Herc4, Probable E3 ubiquitin-protein ligase HERC4 in Mus musculus

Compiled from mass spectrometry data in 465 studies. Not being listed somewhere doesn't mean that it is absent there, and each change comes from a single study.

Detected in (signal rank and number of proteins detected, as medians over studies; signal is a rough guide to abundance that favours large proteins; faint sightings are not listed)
* lens [no. 420 of 3100 (2 studies, 290 to 560)]
* lens fiber cells [no. 460 of 2300 (1 study)]
* gastruloids [no. 930 of 5000 (1 study)]
* spleen B cells [no. 1100 of 5900 (2 studies, 1100 to 1200)]
* activated B cells [no. 1300 of 7800 (2 studies, 740 to 1900)]
* B cells [no. 1200 of 6000 (3 studies, 170 to 2000)]
* pluripotent stem cells [no. 1300 of 7000 (1 study)]
* lymph node T cells [no. 1300 of 7000 (1 study)]
* ML-1 cells [no. 1400 of 7000 (1 study)]
* AML cells [no. 1200 of 5600 (1 study)]
* embryo head [no. 1500 of 7400 (1 study)]
* embryonic stem cells [no. 1300 of 5000 (25 studies, middle half 920 to 2100)]
* spermatocytes [no. 1500 of 7000 (1 study)]
* activated CD4+ T cells [no. 1200 of 4600 (2 studies, 1000 to 1400)]
* glomeruli [no. 1800 of 9700 (1 study)]
* lung neutrophils [no. 1200 of 4000 (2 studies, 1100 to 1300)]
* peritoneal macrophages [no. 1600 of 6800 (1 study)]
* MutuDC cells [no. 1600 of 6400 (1 study)]
* iKras PDAC cells [no. 1400 of 5100 (1 study)]
* reticulocytes [no. 900 of 2000 (1 study)]
* cortical astrocytes [no. 1600 of 6500 (1 study)]
* testis [no. 1500 of 5200 (9 studies, middle half 980 to 1800)]
* N9 microglia [no. 1600 of 6300 (1 study)]
* splenic red pulp macrophages [no. 1600 of 6400 (1 study)]
* spleen [no. 1700 of 7000 (10 studies, middle half 1600 to 1800)]
* peritoneal mast cells [no. 1400 of 4700 (1 study)]
* liver endothelial cells [no. 1300 of 4100 (1 study)]
* peritoneal exudate cells [no. 1400 of 4700 (1 study)]
* B16-F10 cells [no. 1800 of 7400 (1 study)]
* MH22a cells [no. 1700 of 6300 (1 study)]
* olfactory bulb [no. 1500 of 4800 (2 studies, 630 to 2300)]
* round spermatids [no. 1700 of 6100 (2 studies, 1400 to 2000)]
* retinal progenitor cells [no. 1500 of 4700 (1 study)]
* midbrain [no. 1600 of 5100 (1 study)]
* activated splenocytes [no. 1600 of 5000 (1 study)]
* paw skin [no. 1900 of 6900 (2 studies, 1700 to 2000)]
* Ba/F3 cells [no. 1600 of 4900 (3 studies, 1300 to 2900)]
* somites [no. 2000 of 7500 (1 study)]
* blood myeloid cells [no. 1800 of 6000 (1 study)]
* IMG microglial cells [no. 2000 of 7700 (2 studies, 1800 to 2200)]
* T-cell blasts [no. 1500 of 4100 (1 study)]
* Th2 cells [no. 2000 of 7200 (2 studies, 1800 to 2100)]
* bone marrow pro/pre-B cells [no. 1500 of 4200 (1 study)]
* colon epithelial cells [no. 1900 of 6800 (3 studies, 1800 to 2800)]
* anterior presomitic mesoderm [no. 2000 of 7500 (1 study)]
* spinal cord macrophages [no. 2100 of 8400 (1 study)]
* blood progenitor cells [no. 2100 of 8300 (1 study)]
* preosteoclasts [no. 1800 of 5600 (1 study)]
* thalamus [no. 2200 of 8800 (1 study)]
* gonadal white adipocytes [no. 2100 of 7600 (1 study)]
* head [no. 1800 of 5800 (1 study)]
* CGR8 cells [no. 1900 of 6000 (1 study)]
* mini-oocytes [no. 1900 of 6000 (1 study)]
* MIN6 cells [no. 1800 of 5600 (2 studies, 1800 to 1900)]
* mIMCD-3 cells [no. 1800 of 5100 (2 studies, 1300 to 2200)]
* Pfa1 cells [no. 1600 of 4100 (1 study)]
* forebrain [no. 2200 of 7600 (1 study)]
* immortalized bone marrow-derived macrophages [no. 1700 of 4800 (4 studies, 1600 to 3500)]
* bone marrow monocytes [no. 1600 of 4100 (1 study)]
* subcutaneous adipose tissue [no. 2400 of 8700 (1 study)]
* right atrium [no. 1900 of 5500 (2 studies, 1600 to 2100)]
* visceral adipose tissue [no. 2400 of 8700 (1 study)]
* naive CD8+ T cells [no. 1800 of 4700 (2 studies, 1500 to 2000)]
* left atrium [no. 1900 of 5300 (2 studies, 1600 to 2100)]
* bone marrow [no. 1700 of 4400 (4 studies, 1600 to 2300)]
* posterior presomitic mesoderm [no. 2300 of 7400 (1 study)]
* spleen T cells [no. 1500 of 3300 (1 study)]
* pancreatic islets [no. 2300 of 7200 (4 studies, 1800 to 2800)]
* NIH-3T3 cells [no. 1900 of 4900 (5 studies, 1600 to 2700)]
* spermatogonia [no. 2100 of 5900 (2 studies, 1700 to 2500)]
* pericytes [no. 1900 of 5000 (1 study)]
* LLC cells [no. 2000 of 5500 (1 study)]
* CD8+ T cells [no. 2200 of 6700 (11 studies, middle half 2000 to 2800)]
* C2C12 cells [no. 2100 of 6100 (2 studies, 2000 to 2200)]
* marginal zone B cells [no. 1900 of 4900 (1 study)]
* splenic marginal zone B cells [no. 1900 of 4900 (1 study)]
* T cells [no. 2100 of 6100 (3 studies, 2100 to 3000)]
* pancreatic epithelial cells [no. 2000 of 5400 (1 study)]
* podocytes [no. 2400 of 7400 (1 study)]
* nucleus accumbens [no. 2000 of 5400 (1 study)]
* lineage-negative bone marrow cells [no. 1700 of 4000 (1 study)]
* lung adenocarcinoma cells [no. 2100 of 5500 (1 study)]
* primary myoblasts [no. 2100 of 6000 (1 study)]
* ovary [no. 2300 of 6900 (2 studies, 1900 to 2700)]
* right ventricle [no. 2000 of 4900 (3 studies, 1500 to 2500)]
* quadriceps muscle [no. 1900 of 4700 (2 studies, 1600 to 2300)]
* B16 cells [no. 2100 of 5600 (1 study)]
* stomach [no. 2500 of 7700 (3 studies, 2000 to 3800)]
* hippocampal neurons [no. 2400 of 7300 (2 studies, 2200 to 2700)]
* natural killer cells [no. 1900 of 4600 (2 studies, 1400 to 2400)]
* heart left ventricle [no. 2000 of 5000 (3 studies, 870 to 2500)]
* AML12 cells [no. 2200 of 5800 (2 studies, 2000 to 2300)]
* bone marrow inflammatory monocytes [no. 2400 of 6700 (1 study)]
* CD4+ T cells [no. 2400 of 7100 (7 studies, 1500 to 3600)]
* hepatocytes [no. 2600 of 7600 (3 studies, 1600 to 3800)]
* neocortex [no. 2100 of 5100 (1 study)]
* muscle-tendon junction [no. 1800 of 3400 (1 study)]
* neural retina [no. 2400 of 6200 (2 studies, 2300 to 2500)]
* full-grown oocytes [no. 1900 of 3800 (2 studies, 1700 to 2100)]
* heart [no. 2100 of 4600 (16 studies, middle half 1700 to 2400)]
* immortalized macrophages [no. 2200 of 4900 (1 study)]
* left ventricle [no. 2100 of 4900 (4 studies, 1600 to 2500)]
* thymus [no. 2700 of 7800 (3 studies, 1900 to 3500)]
* fibroblasts [no. 2800 of 7900 (1 study)]
* LM3 cells [no. 2400 of 5800 (1 study)]
* saliva [no. 1600 of 2700 (1 study)]
* liver sinusoidal endothelial cells [no. 2500 of 6500 (1 study)]
* embryo [no. 2300 of 5400 (2 studies, 1700 to 2900)]
* synovial fluid cells [no. 1800 of 3100 (1 study)]
* embryonic fibroblasts [no. 2600 of 6600 (16 studies, middle half 2100 to 3000)]
* lung [no. 2500 of 6500 (12 studies, middle half 2100 to 3200)]
* epididymal white adipose tissue [no. 2600 of 6700 (2 studies, 2500 to 2600)]
* muscle [no. 1900 of 3500 (2 studies, 1700 to 2100)]
* gastrocnemius muscle [no. 1900 of 3800 (4 studies, 1800 to 2400)]
* liver [no. 2300 of 5400 (61 studies, middle half 2100 to 2700)]
* muscle stem cells [no. 2400 of 5800 (2 studies, 1800 to 3100)]
* cytotoxic T cells [no. 2600 of 6600 (5 studies, 2100 to 2700)]
* intestinal organoids [no. 2300 of 5300 (2 studies, 1600 to 3000)]
* NSC-34 cells [no. 2500 of 6300 (1 study)]
* naive CD4+ T cells [no. 2100 of 4200 (2 studies, 1500 to 2600)]
* tibialis anterior muscle [no. 1800 of 3000 (1 study)]
* kidney glomerulus [no. 3000 of 8800 (1 study)]
* alveolar type 2 cells [no. 2000 of 3700 (1 study)]
* rectus femoris muscle [no. 1700 of 2700 (1 study)]
* gastric epithelial cells [no. 2200 of 4400 (1 study)]
* brain endothelial cells [no. 2400 of 5500 (3 studies, 1200 to 3100)]
* diaphragm [no. 2600 of 6100 (1 study)]
* retina [no. 2600 of 6100 (5 studies, 1200 to 3300)]
* cultured microglia [no. 2800 of 7000 (1 study)]
* adipose tissue [no. 2700 of 6500 (1 study)]
* nucleus pulposus [no. 2200 of 4300 (1 study)]
* bone marrow-derived macrophages [no. 2700 of 6300 (5 studies, 2000 to 3500)]
* RAW264.7 cells [no. 2400 of 5300 (3 studies, 1800 to 3000)]
* Hoxb8-derived neutrophils [no. 2100 of 3900 (1 study)]
* pre-B cells [no. 1900 of 3100 (1 study)]
* spinal cord neural stem cells [no. 2500 of 5400 (1 study)]
* striatum [no. 2600 of 6100 (6 studies, 1400 to 4200)]
* prefrontal cortex [no. 2600 of 5600 (4 studies, 1300 to 3000)]
* soleus muscle [no. 2400 of 4800 (5 studies, 1700 to 2600)]
* tenocytes [no. 2700 of 6200 (1 study)]
* cerebral cortex [no. 2900 of 6800 (7 studies, 1800 to 3500)]
* colon [no. 2800 of 6100 (6 studies, 1400 to 4200)]
* skeletal muscle [no. 2300 of 4200 (6 studies, 2100 to 4100)]
* brain [no. 2700 of 6000 (27 studies, middle half 2300 to 3500)]
* bone marrow neutrophils [no. 2300 of 4000 (3 studies, 1500 to 2700)]
* bEnd.3 cells [no. 2600 of 5300 (2 studies, 2300 to 2900)]
* lung fibroblasts [no. 3000 of 7100 (1 study)]
* dentate gyrus [no. 2500 of 4700 (1 study)]
* cecum [no. 2300 of 4200 (1 study)]
* jejunum [no. 3200 of 7600 (2 studies, 3100 to 3200)]
* NCU10K cells [no. 2200 of 3600 (1 study)]
* preCFU-E bone marrow progenitors [no. 2400 of 4400 (1 study)]
* sciatic nerve [no. 3100 of 7000 (3 studies, 2900 to 3300)]
* microglia [no. 2900 of 6100 (8 studies, middle half 2500 to 3500)]
* skin fibroblasts [no. 2700 of 5400 (1 study)]
* cortical thymic epithelial cells [no. 2000 of 2900 (1 study)]
* oocytes [no. 2300 of 3700 (3 studies, 2000 to 2800)]
* glomerulus [no. 2700 of 5100 (2 studies, 2300 to 3000)]
* mast cells [no. 3100 of 6600 (1 study)]
* Hoxb8-derived macrophages [no. 2700 of 5100 (2 studies)]
* gonadal adipose tissue [no. 3000 of 6400 (1 study)]
* BV-2 cells [no. 3000 of 6200 (3 studies, 2900 to 3600)]
* cerebellum [no. 3100 of 6600 (3 studies, 3100 to 3700)]
* hippocampus [no. 2900 of 5700 (20 studies, middle half 2300 to 3400)]
* γδT17 cells [no. 3100 of 6100 (1 study)]
* calvarial osteoblasts [no. 2700 of 4800 (1 study)]
* late 2-cell embryo [no. 2800 of 5200 (2 studies, 2600 to 3100)]
* preMegE bone marrow progenitors [no. 2600 of 4200 (1 study)]
* kidney [no. 3100 of 6300 (14 studies, middle half 2500 to 3600)]
* large intestine [no. 3400 of 7300 (1 study)]
* corpus callosum [no. 2800 of 5100 (2 studies, 2600 to 3100)]
* small cell lung cancer cells [no. 3000 of 5700 (1 study)]
* lung tumor [no. 2900 of 5500 (1 study)]
* embryonic cerebral cortex [no. 3100 of 6200 (2 studies, 2900 to 3300)]
* distal colon [no. 3100 of 6000 (1 study)]
* sperm [no. 2700 of 4600 (2 studies)]
* alveolar macrophages [no. 2600 of 4000 (1 study)]
* C2C12 myotubes [no. 3000 of 5400 (2 studies, 2500 to 3500)]
* cortico-hippocampal neurons [no. 2500 of 3800 (1 study)]
* subcutaneous white adipose tissue [no. 3200 of 6100 (3 studies, 2800 to 3300)]
* blood basophils [no. 2500 of 3700 (1 study)]
* proximal colon [no. 3200 of 5900 (1 study)]
* calvaria [no. 2800 of 4600 (1 study)]
* CLU177 cells [no. 2700 of 4100 (1 study)]
* cortical neurons (Mus musculus with West Nile virus) [no. 2900 of 4800 (1 study)]
* ileum [no. 3200 of 6100 (1 study)]
* neural stem cells [no. 2600 of 4000 (3 studies, 1800 to 4400)]
* late 1-cell embryo [no. 3000 of 5200 (2 studies, 2800 to 3200)]
* MII oocytes [no. 3000 of 5200 (2 studies, 2900 to 3100)]
* pancreas [no. 3700 of 7400 (2 studies, 3500 to 3800)]
* Hepa 1-6 cells [no. 3300 of 6100 (2 studies, 2900 to 3700)]
* neuroblastoma tumor [no. 3900 of 8200 (2 studies, 3800 to 3900)]
* Hoxb8 progenitor cells [no. 3000 of 4800 (1 study)]
* intestine [no. 3900 of 8000 (1 study)]
* hypothalamus [no. 3500 of 6300 (3 studies, 3100 to 4200)]
* intestinal epithelial cells [no. 3800 of 7300 (1 study)]
* small intestine [no. 3700 of 6900 (1 study)]
* hematopoietic progenitor cells [no. 3700 of 6600 (1 study)]
* pancreatic cancer cells [no. 3800 of 7100 (1 study)]
* brown adipose tissue [no. 3600 of 6300 (2 studies, 3200 to 4000)]
* E0771 cells [no. 3500 of 6000 (1 study)]
* thoracic aorta [no. 4100 of 7900 (1 study)]
* Th17 cells [no. 3600 of 6000 (1 study)]
* macrophages [no. 3500 of 5500 (2 studies, 3400 to 3600)]
* forearm bone [no. 3800 of 6400 (1 study)]
* cancer-associated fibroblasts [no. 3500 of 5500 (1 study)]
* spinal cord stem cell cultures [no. 4200 of 7700 (1 study)]
* primary neurons [no. 4700 of 9200 (1 study)]
* pelvis [no. 3800 of 6100 (1 study)]
* cardiac outflow tract [no. 4000 of 6200 (1 study)]
* hepatoma cells [no. 4600 of 8600 (1 study)]
* BMA3.1A7 cells [no. 3700 of 5500 (1 study)]
* cortex [no. 4100 of 6700 (1 study)]
* dorsal root ganglion [no. 4800 of 8800 (2 studies, 4600 to 5000)]
* spinal cord [no. 4300 of 6900 (1 study)]
* femur [no. 4100 of 6200 (1 study)]
* cortical neurons [no. 4400 of 6900 (3 studies, 2800 to 4600)]
* kidney tubules [no. 4300 of 6600 (1 study)]
* J774A.1 cells [no. 4100 of 5900 (1 study)]

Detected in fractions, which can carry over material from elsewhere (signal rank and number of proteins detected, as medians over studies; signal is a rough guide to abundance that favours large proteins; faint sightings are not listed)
* gastrocnemius muscle, soluble fraction [no. 650 of 4300 (1 study)]
* bone marrow, cytoplasm [no. 1400 of 7300 (1 study)]
* embryonic stem cells, nucleus [no. 1100 of 4200 (1 study)]
* bone marrow neutrophils, neutrophil extracellular traps [no. 1400 of 4600 (1 study)]
* C2C12 cells, cytoplasm [no. 1900 of 6900 (1 study)]
* cerebral cortex, synaptoneurosomes [no. 2100 of 8600 (1 study)]
* liver, cytoplasm [no. 1900 of 6600 (1 study)]
* cerebral cortex, cytosol [no. 2200 of 8200 (1 study)]
* embryonic stem cells, chromatin [no. 2200 of 7900 (1 study)]
* hippocampus, cytosol [no. 2300 of 7800 (1 study)]

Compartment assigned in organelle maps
* cytosol [E14TG2a cells]
* cytoplasm [liver]

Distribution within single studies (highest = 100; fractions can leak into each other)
* spleen 100, thymus 42
* spleen 100, bone marrow 90, lung 89, stomach 87, down to kidney 39
* paw skin 100, sciatic nerve 59, dorsal spinal cord 28, dorsal root ganglion 27
* fractions of neural stem cells: cytosol 100, whole 56, nucleus 13
* fractions of 4T1 cells: large extracellular vesicles 100, small extracellular vesicles 93, blebbisomes 71, 2800 g pellet 58, down to motile vesicles 27

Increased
* rapamycin vs no rapamycin, both with anti-IgM + anti-CD40 + IL-4 — primary B cells from mouse lymph nodes, activated in culture — 1.6-fold (n=3)
* leukemia with heterozygous mutant IL7R vs control pro/pre-B cells — sorted CD45-intermediate B220-intermediate IgM-negative pro- and pre-B cell precursors from bone marrow of mice — 1.6-fold (n=3)
* day 3 vs day 0 of reprogramming, wild-type — mouse embryonic fibroblasts and early iPSC colonies during reprogramming with Yamanaka factors — 1.7-fold (n=3)
* day 3 vs day 0 of reprogramming, CYLD-deficient — mouse embryonic fibroblasts and early iPSC colonies during reprogramming with Yamanaka factors — 1.6-fold (n=3)
* day 4 neutrophils vs day 0 progenitors, control cells — neutrophils differentiated from mouse Hoxb8 cells for 4 days vs mouse Hoxb8 cell-derived progenitors, before differentiation — 1.9-fold (n=3)
* postnatal day 1 vs embryonic day 15.5, wild type — whole lenses of postnatal day 1 C57BL/6J mice vs whole lenses of embryonic day 15.5 C57BL/6J mice — 1.5-fold (n=3)
* hepatocyte-specific Atg7 knockout vs control — cytoplasmic fraction of livers from 3-month-old C57BL/6 mice — 2.6-fold
* hepatocyte Atg7 knockout with p62 S351A vs control — cytoplasmic fraction of livers from 3-month-old C57BL/6 mice — 2.1-fold

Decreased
* LPS + IL-4 stimulation vs naive — primary B cells from mouse lymph nodes, activated in culture — 1.6-fold (n=3)
* activated vs naive — primary B cells from mouse lymph nodes — 1.7-fold (n=3)
* LPS and IL-4 (24 h) vs naive — CD19+ B cells sorted from lymph nodes of adult C57BL/6 mice — 1.6-fold (n=3)
* TLR9 ligand added vs none, in wild-type B cells stimulated with anti-IgM and anti-CD40 — splenic CD23+ B cells from mice, purified and stimulated in vitro — 1.9-fold (n=4)
* TLR9 ligand added vs none, in Rock1 knockout B cells stimulated with anti-IgM and anti-CD40 — splenic CD23+ B cells from mice, purified and stimulated in vitro — 2-fold (n=4)
* anti-CD40 + IL-4 (40 h) vs naive — B cells purified from lymph nodes of adult C57BL/6 mice — 2.3-fold (n=3)
* anti-IgM + anti-CD40 + IL-4 (40 h) vs naive — B cells purified from lymph nodes of adult C57BL/6 mice — 1.5-fold (n=3)
* mTOR inhibitor (5 days) vs normal E4.5 — single pre-implantation mouse embryos — 2-fold (n=4)
* CD3/CD28 activation for 48 h vs non-stimulated, empty vector — primary CD4+ T cells from mice transduced with an empty vector — 1.6-fold (n=4)
* wild-type C. rodentium-attached cells (6 dpi) vs uninfected — EpCAM+ colonic epithelial cells sorted from distal colon of C57BL/6 mice — 1.8-fold (n=3)
* CRM12 C. rodentium-attached cells (6 dpi) vs uninfected — EpCAM+ colonic epithelial cells sorted from distal colon of C57BL/6 mice — 1.8-fold (n=3)
* CYLD-deficient vs wild-type, day 3 of reprogramming — mouse embryonic fibroblasts and early iPSC colonies during reprogramming with Yamanaka factors — 1.7-fold (n=3)
* 48 h vs 0 h — mouse embryonic stem cell-derived gastruloids — 1.6-fold (n=3)
* 72 h vs 0 h — mouse embryonic stem cell-derived gastruloids — 1.6-fold (n=3)
* 96 h vs 0 h — mouse embryonic stem cell-derived gastruloids — 1.7-fold (n=3)
* 120 h vs 0 h — mouse embryonic stem cell-derived gastruloids — 1.6-fold (n=3)
* 6-AN/Cys@ZIF-8 (24 h) vs untreated — mouse Hepa1-6 hepatoma cells — 1.6-fold (n=4)
* LPS (6 h) vs untreated — immortalized mouse macrophages (wild type) — 1.6-fold (n=3)
* wild-type Citrobacter rodentium infection vs uninfected — intestinal epithelial cells isolated from the colon of mice — 1.3-fold (n=2)
* K6W-Ub transgenic vs wild type, at postnatal day 1 — whole lenses of postnatal day 1 C57BL/6J mice — 1.4-fold (n=3)
* postnatal day 30 vs postnatal day 1, wild type — whole lenses of postnatal day 30 C57BL/6J mice vs whole lenses of postnatal day 1 C57BL/6J mice — 1.3-fold (n=3)
* p62 T352A knock-in vs p62 wild type, both with hepatocyte Atg7 knockout — cytoplasmic fraction of livers from 3-month-old C57BL/6 mice — 1.6-fold
* postnatal day 5 vs day 2 — oocytes isolated from mouse ovaries — 1.8-fold (n=6)

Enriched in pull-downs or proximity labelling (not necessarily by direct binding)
* BirA*-LSD1 pull-down vs BirA*-NLS, before retinoic acid — streptavidin pull-downs from mouse embryonic stem cells stably expressing BirA* fusion proteins — 2.3-fold (n=4)

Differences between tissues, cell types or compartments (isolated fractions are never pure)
* MoVes vs small EVs — extracellular vesicles from mouse 4T1 breast cancer cells — 3-fold lower (n=3)
* MoVes vs large EVs — extracellular vesicles from mouse 4T1 breast cancer cells — 4.2-fold lower (n=3)
* cerebellum vs frontal cortex — Mus musculus — 1.6-fold lower (n=8)
* kidney vs liver, ZT4 — Mus musculus nuclear extract — 2-fold lower (n=3)
* kidney vs liver, ZT7 — Mus musculus nuclear extract — 1.8-fold lower (n=3)
* liver vs brain — Mus musculus — 1.3-fold higher (n=2)
* lung vs liver, ZT7 — Mus musculus nuclear extract — 1.7-fold lower (n=3)
* nucleus vs whole cell input — mouse neural stem cells — 4.4-fold lower (n=4)
* nucleus vs cytosol — mouse neural stem cells — 8-fold lower (n=4)
* podocytes vs endothelial cells — Mus musculus — 2.2-fold higher (n=5)
* TIS vs parental cell lysate — Mus musculus T-cell blasts — 2.1-fold lower (n=3)
* exosomes vs parental cell lysate — Mus musculus T-cell blasts — 4.3-fold lower (n=3)
* TIS vs parental cell lysate — Mus musculus T-cell blasts — 2.6-fold lower (n=3)
* thymus vs spleen — Mus musculus — 2.4-fold lower (n=3)

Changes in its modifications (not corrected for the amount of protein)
* S830 phosphorylation (Q6PAV2): long-acting glucagon analogue vs vehicle, chow diet — liver of mice — 3.8-fold higher (n=4)
* S830 phosphorylation (Q6PAV2): long-acting glucagon analogue vs vehicle, wild type on high-fat diet — liver of mice — 3.3-fold higher (n=4)